## INA – Alpha-internexin, Bos taurus [Q08DH7]

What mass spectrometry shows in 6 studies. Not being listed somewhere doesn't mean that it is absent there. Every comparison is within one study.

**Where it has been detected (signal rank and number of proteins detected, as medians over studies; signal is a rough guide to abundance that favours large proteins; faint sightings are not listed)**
cerebral cortex  no. 36 of 1200 (1 study)
arcuate nucleus  no. 230 of 4300 (1 study)
anterior pituitary  no. 270 of 3800 (1 study)
myoblasts  no. 2200 of 4800 (1 study)
granulosa cells  no. 2200 of 4100 (1 study)

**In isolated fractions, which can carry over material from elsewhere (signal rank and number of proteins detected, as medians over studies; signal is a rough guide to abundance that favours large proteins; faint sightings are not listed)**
rod outer segments, membranes  no. 630 of 2900 (1 study)